Title: RNA-binding protein 4 (MGAL_10B084481), Mytilus galloprovincialis [A0A8B6FIE8]

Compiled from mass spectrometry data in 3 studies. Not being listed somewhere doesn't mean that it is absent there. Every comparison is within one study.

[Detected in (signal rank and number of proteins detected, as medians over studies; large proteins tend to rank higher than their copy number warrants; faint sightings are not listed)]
gill  #190 of 3600 (1 study)
oocytes  #720 of 2700 (1 study)
hemocytes  #460 of 1100 (1 study)